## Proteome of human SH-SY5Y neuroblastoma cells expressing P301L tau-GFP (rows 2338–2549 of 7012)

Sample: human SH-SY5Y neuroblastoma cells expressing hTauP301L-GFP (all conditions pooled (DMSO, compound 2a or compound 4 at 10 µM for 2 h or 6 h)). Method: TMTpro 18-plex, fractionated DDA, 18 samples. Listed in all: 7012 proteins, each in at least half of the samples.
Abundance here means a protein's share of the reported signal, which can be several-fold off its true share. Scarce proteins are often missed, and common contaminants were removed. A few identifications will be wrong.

2338. NCAPG2 Condensin-2 complex subunit G2 [62 ppm]
2339. RALA Ras-related protein Ral-A [62 ppm]
2340. UFL1 E3 UFM1-protein ligase 1 [62 ppm]
2341. VPS33A Vacuolar protein sorting-associated protein 33A [62 ppm]
2342. ANAPC7 Anaphase-promoting complex subunit 7 [62 ppm]
2343. BAIAP2 BAR/IMD domain-containing adapter protein 2 [62 ppm]
2344. RBBP6 E3 ubiquitin-protein ligase RBBP6 [62 ppm]
2345. CGGBP1 CGG triplet repeat-binding protein 1 [62 ppm]
2346. SRPK2 SRSF protein kinase 2 [61 ppm]
2347. ELP3 Elongator complex protein 3 [61 ppm]
2348. POP1 Ribonucleases P/MRP protein subunit POP1 [61 ppm]
2349. DDX54 ATP-dependent RNA helicase DDX54 [61 ppm]
2350. SHC1 SHC-transforming protein 1 [61 ppm]
2351. FRG1 Protein FRG1 [61 ppm]
2352. USP22 Ubiquitin carboxyl-terminal hydrolase 22 [61 ppm]
2353. PPA2 Inorganic pyrophosphatase 2, mitochondrial [61 ppm]
2354. ACOT9 Acyl-coenzyme A thioesterase 9, mitochondrial [61 ppm]
2355. NT5DC1 5'-nucleotidase domain-containing protein 1 [61 ppm]
2356. NUDT16L1 Tudor-interacting repair regulator protein [61 ppm]
2357. MRPL16 Large ribosomal subunit protein uL16m [61 ppm]
2358. CHAF1A Chromatin assembly factor 1 subunit A [61 ppm]
2359. ASPSCR1 Tether containing UBX domain for GLUT4 [61 ppm]
2360. TMCO1 Calcium load-activated calcium channel [61 ppm]
2361. POLR1E DNA-directed RNA polymerase I subunit RPA49 [61 ppm]
2362. FAR1 Fatty acyl-CoA reductase 1 [61 ppm]
2363. TEX10 Testis-expressed protein 10 [61 ppm]
2364. MRPS5 Small ribosomal subunit protein uS5m [61 ppm]
2365. SUZ12 Polycomb protein SUZ12 [60 ppm]
2366. DOCK1 Dedicator of cytokinesis protein 1 [60 ppm]
2367. SHTN1 Shootin-1 [60 ppm]
2368. LIMD2 LIM domain-containing protein 2 [60 ppm]
2369. NBAS NBAS subunit of NRZ tethering complex [60 ppm]
2370. CCDC88A Girdin [60 ppm]
2371. PTP4A2 Protein tyrosine phosphatase type IVA 2 [60 ppm]
2372. FN3KRP Ketosamine-3-kinase [60 ppm]
2373. RTN1 Reticulon-1 [60 ppm]
2374. ZNRD2 Protein ZNRD2 [60 ppm]
2375. MAPK4 Mitogen-activated protein kinase 4 [60 ppm]
2376. EMC2 ER membrane protein complex subunit 2 [60 ppm]
2377. UBE2L6 Ubiquitin/ISG15-conjugating enzyme E2 L6 [60 ppm]
2378. MRPS34 Small ribosomal subunit protein mS34 [60 ppm]
2379. EXOSC4 Exosome complex component RRP41 [60 ppm]
2380. RAMAC RNA guanine-N7 methyltransferase activating subunit [60 ppm]
2381. SFSWAP Splicing factor, suppressor of white-apricot homolog [60 ppm]
2382. DDX39A ATP-dependent RNA helicase DDX39A [60 ppm]
2383. PCYOX1 Prenylcysteine oxidase 1 [60 ppm]
2384. FAM98A Protein FAM98A [60 ppm]
2385. NDUFA2 NADH dehydrogenase [ubiquinone] 1 alpha subcomplex subunit 2 [60 ppm]
2386. ALDH4A1 Delta-1-pyrroline-5-carboxylate dehydrogenase, mitochondrial [60 ppm]
2387. IQGAP3 Ras GTPase-activating-like protein IQGAP3 [60 ppm]
2388. CWC27 Spliceosome-associated protein CWC27 homolog [60 ppm]
2389. GPHN Gephyrin [59 ppm]
2390. CHID1 Chitinase domain-containing protein 1 [59 ppm]
2391. EP400 E1A-binding protein p400 [59 ppm]
2392. RCL1 RNA 3'-terminal phosphate cyclase-like protein [59 ppm]
2393. YJU2 Splicing factor YJU2 [59 ppm]
2394. IFT27 Intraflagellar transport protein 27 homolog [59 ppm]
2395. GORASP2 Golgi reassembly-stacking protein 2 [59 ppm]
2396. NMD3 60S ribosomal export protein NMD3 [59 ppm]
2397. PPP1R10 Serine/threonine-protein phosphatase 1 regulatory subunit 10 [59 ppm]
2398. CYGB Cytoglobin [59 ppm]
2399. MYO18A Unconventional myosin-XVIIIa [59 ppm]
2400. GLYR1 Cytokine-like nuclear factor N-PAC [59 ppm]
2401. GATA2 Endothelial transcription factor GATA-2 [59 ppm]
2402. EHD4 EH domain-containing protein 4 [59 ppm]
2403. CFDP1 Craniofacial development protein 1 [59 ppm]
2404. PRIM2 DNA primase large subunit [59 ppm]
2405. WDR48 WD repeat-containing protein 48 [59 ppm]
2406. KAT2A Histone acetyltransferase KAT2A [59 ppm]
2407. ANKRD17 Ankyrin repeat domain-containing protein 17 [59 ppm]
2408. LAS1L Ribosomal biogenesis protein LAS1L [58 ppm]
2409. SRPK1 SRSF protein kinase 1 [58 ppm]
2410. EMC7 Endoplasmic reticulum membrane protein complex subunit 7 [58 ppm]
2411. PIK3R4 Phosphoinositide 3-kinase regulatory subunit 4 [58 ppm]
2412. MTNAP1 Mitochondrial nucleoid-associated protein 1 [58 ppm]
2413. PDLIM7 PDZ and LIM domain protein 7 [58 ppm]
2414. GNS N-acetylglucosamine-6-sulfatase [58 ppm]
2415. MRPL2 Large ribosomal subunit protein uL2m [58 ppm]
2416. DCUN1D1 DCN1-like protein 1 [58 ppm]
2417. ROCK1 Rho-associated protein kinase 1 [58 ppm]
2418. ZC3H4 Zinc finger CCCH domain-containing protein 4 [58 ppm]
2419. KIF14 Kinesin-like protein KIF14 [58 ppm]
2420. TUBGCP3 Gamma-tubulin complex component 3 [58 ppm]
2421. HEATR5B HEAT repeat-containing protein 5B [58 ppm]
2422. UBLCP1 Ubiquitin-like domain-containing CTD phosphatase 1 [58 ppm]
2423. MRPL40 Large ribosomal subunit protein mL40 [58 ppm]
2424. PRKACA cAMP-dependent protein kinase catalytic subunit alpha [58 ppm]
2425. COTL1 Coactosin-like protein [58 ppm]
2426. CBFB Core-binding factor subunit beta [58 ppm]
2427. RPE Ribulose-phosphate 3-epimerase [58 ppm]
2428. PCCA Propionyl-CoA carboxylase alpha chain, mitochondrial [58 ppm]
2429. TLK2 Serine/threonine-protein kinase tousled-like 2 [58 ppm]
2430. TOLLIP Toll-interacting protein [58 ppm]
2431. PYM1 Partner of Y14 and mago [58 ppm]
2432. MINPP1 Multiple inositol polyphosphate phosphatase 1 [58 ppm]
2433. HYPK Huntingtin-interacting protein K [58 ppm]
2434. MRPS16 Small ribosomal subunit protein bS16m [58 ppm]
2435. RABGAP1 Rab GTPase-activating protein 1 [58 ppm]
2436. TACO1 Translational activator of cytochrome c oxidase 1 [58 ppm]
2437. BSG Basigin [58 ppm]
2438. EXOC5 Exocyst complex component 5 [58 ppm]
2439. CDC34 Ubiquitin-conjugating enzyme E2 R1 [58 ppm]
2440. OGFR Opioid growth factor receptor [58 ppm]
2441. ATM Serine-protein kinase ATM [57 ppm]
2442. SURF6 Surfeit locus protein 6 [57 ppm]
2443. FADS1 Acyl-CoA (8-3)-desaturase [57 ppm]
2444. HINT2 Adenosine 5'-monophosphoramidase HINT2 [57 ppm]
2445. NUP58 Nucleoporin p58/p45 [57 ppm]
2446. CAB39 Calcium-binding protein 39 [57 ppm]
2447. ZCCHC8 Zinc finger CCHC domain-containing protein 8 [57 ppm]
2448. PPP3R1 Calcineurin subunit B type 1 [57 ppm]
2449. CDKN2AIP CDKN2A-interacting protein [57 ppm]
2450. SKIC2 Superkiller complex protein 2 [57 ppm]
2451. SDAD1 Protein SDA1 homolog [57 ppm]
2452. DENR Density-regulated protein [57 ppm]
2453. BMI1 Polycomb complex protein BMI-1 [57 ppm]
2454. KLC4 Kinesin light chain 4 [57 ppm]
2455. CWF19L1 CWF19-like protein 1 [57 ppm]
2456. KCTD15 BTB/POZ domain-containing protein KCTD15 [57 ppm]
2457. ALDH3A2 Aldehyde dehydrogenase family 3 member A2 [57 ppm]
2458. MAP7D1 MAP7 domain-containing protein 1 [57 ppm]
2459. MRPS6 Small ribosomal subunit protein bS6m [57 ppm]
2460. KAT7 Histone acetyltransferase KAT7 [57 ppm]
2461. CNOT3 CCR4-NOT transcription complex subunit 3 [57 ppm]
2462. MRPS15 Small ribosomal subunit protein uS15m [56 ppm]
2463. VPS28 Vacuolar protein sorting-associated protein 28 homolog [56 ppm]
2464. SACS Sacsin [56 ppm]
2465. DHX37 Probable ATP-dependent RNA helicase DHX37 [56 ppm]
2466. TTYH2 Protein tweety homolog 2 [56 ppm]
2467. SV2A Synaptic vesicle glycoprotein 2A [56 ppm]
2468. AIDA Axin interactor, dorsalization-associated protein [56 ppm]
2469. SPEN Msx2-interacting protein [56 ppm]
2470. VIPAS39 Spermatogenesis-defective protein 39 homolog [56 ppm]
2471. RTTN Rotatin [56 ppm]
2472. INPPL1 Phosphatidylinositol 3,4,5-trisphosphate 5-phosphatase 2 [56 ppm]
2473. NDRG3 Protein NDRG3 [56 ppm]
2474. MVD Diphosphomevalonate decarboxylase [56 ppm]
2475. STX1A Syntaxin-1A [56 ppm]
2476. PDCL3 Phosducin-like protein 3 [56 ppm]
2477. NDUFAF2 NADH dehydrogenase [ubiquinone] 1 alpha subcomplex assembly factor 2 [56 ppm]
2478. STX12 Syntaxin-12 [56 ppm]
2479. TIMELESS Protein timeless homolog [56 ppm]
2480. TKFC Triokinase/FMN cyclase [56 ppm]
2481. TERF2 Telomeric repeat-binding factor 2 [56 ppm]
2482. ALDH5A1 Succinate-semialdehyde dehydrogenase, mitochondrial [56 ppm]
2483. CLCN7 H(+)/Cl(-) exchange transporter 7 [56 ppm]
2484. INCENP Inner centromere protein [55 ppm]
2485. INTS3 Integrator complex subunit 3 [55 ppm]
2486. MSH3 DNA mismatch repair protein Msh3 [55 ppm]
2487. ECHDC1 Ethylmalonyl-CoA decarboxylase [55 ppm]
2488. AKAP1 A-kinase anchor protein 1, mitochondrial [55 ppm]
2489. DDX31 ATP-dependent DNA helicase DDX31 [55 ppm]
2490. ESYT2 Extended synaptotagmin-2 [55 ppm]
2491. SURF1 Surfeit locus protein 1 [55 ppm]
2492. CYRIB CYFIP-related Rac1 interactor B [55 ppm]
2493. BTAF1 TATA-binding protein-associated factor 172 [55 ppm]
2494. RMDN1 Regulator of microtubule dynamics protein 1 [55 ppm]
2495. ARHGAP17 Rho GTPase-activating protein 17 [55 ppm]
2496. PPP4R2 Serine/threonine-protein phosphatase 4 regulatory subunit 2 [55 ppm]
2497. DHX38 Pre-mRNA-splicing factor ATP-dependent RNA helicase PRP16 [55 ppm]
2498. UQCC2 Ubiquinol-cytochrome c reductase complex assembly factor 2 [55 ppm]
2499. REEP5 Receptor expression-enhancing protein 5 [55 ppm]
2500. ATXN2 Ataxin-2 [55 ppm]
2501. STMN3 Stathmin-3 [55 ppm]
2502. TTC28 Tetratricopeptide repeat protein 28 [55 ppm]
2503. CHLSN Protein cholesin [55 ppm]
2504. AKAP13 A-kinase anchor protein 13 [55 ppm]
2505. SMC1B Structural maintenance of chromosomes protein 1B [55 ppm]
2506. TIAL1 Nucleolysin TIAR [55 ppm]
2507. HIRIP3 HIRA-interacting protein 3 [54 ppm]
2508. LCLAT1 Lysocardiolipin acyltransferase 1 [54 ppm]
2509. PPIP5K2 Inositol hexakisphosphate and diphosphoinositol-pentakisphosphate kinase 2 [54 ppm]
2510. PUM1 Pumilio homolog 1 [54 ppm]
2511. SEPTIN6 Septin-6 [54 ppm]
2512. PFDN4 Prefoldin subunit 4 [54 ppm]
2513. PCYT1A Choline-phosphate cytidylyltransferase A [54 ppm]
2514. PRCP Lysosomal Pro-X carboxypeptidase [54 ppm]
2515. GMPPB Mannose-1-phosphate guanylyltransferase catalytic subunit beta [54 ppm]
2516. SLC12A9 Solute carrier family 12 member 9 [54 ppm]
2517. EXOC2 Exocyst complex component 2 [54 ppm]
2518. SPR Sepiapterin reductase [54 ppm]
2519. SRSF11 Serine/arginine-rich splicing factor 11 [54 ppm]
2520. DNAJC10 DnaJ homolog subfamily C member 10 [54 ppm]
2521. UTP11 Probable U3 small nucleolar RNA-associated protein 11 [54 ppm]
2522. POLR2G DNA-directed RNA polymerase II subunit RPB7 [54 ppm]
2523. TXLNG Gamma-taxilin [54 ppm]
2524. AFAP1 Actin filament-associated protein 1 [54 ppm]
2525. PNKP Bifunctional polynucleotide phosphatase/kinase [53 ppm]
2526. SETD3 Actin-histidine N-methyltransferase [53 ppm]
2527. CSRP2 Cysteine and glycine-rich protein 2 [53 ppm]
2528. LYPLA1 Acyl-protein thioesterase 1 [53 ppm]
2529. MEX3A RNA-binding protein MEX3A [53 ppm]
2530. NFKB1 Nuclear factor NF-kappa-B p105 subunit [53 ppm]
2531. MED13L Mediator of RNA polymerase II transcription subunit 13-like [53 ppm]
2532. NME7 Nucleoside diphosphate kinase homolog 7 [53 ppm]
2533. NDUFB3 NADH dehydrogenase [ubiquinone] 1 beta subcomplex subunit 3 [53 ppm]
2534. PTGR2 Prostaglandin reductase 2 [53 ppm]
2535. RPF2 Ribosome production factor 2 homolog [53 ppm]
2536. LSM8 U6 snRNA-associated Sm-like protein LSm8 [53 ppm]
2537. IGBP1 Immunoglobulin-binding protein 1 [53 ppm]
2538. CSTB Cystatin-B [53 ppm]
2539. NUDT3 Diphosphoinositol polyphosphate phosphohydrolase 1 [53 ppm]
2540. PRKAG1 5'-AMP-activated protein kinase subunit gamma-1 [53 ppm]
2541. MVK Mevalonate kinase [53 ppm]
2542. AAR2 Protein AAR2 homolog [53 ppm]
2543. KIN DNA/RNA-binding protein KIN17 [53 ppm]
2544. RAB5A Ras-related protein Rab-5A [53 ppm]
2545. DFFA DNA fragmentation factor subunit alpha [53 ppm]
2546. LRPAP1 Alpha-2-macroglobulin receptor-associated protein [53 ppm]
2547. TTYH3 Protein tweety homolog 3 [53 ppm]
2548. RORA Nuclear receptor ROR-alpha [53 ppm]
2549. FECH Ferrochelatase, mitochondrial [53 ppm]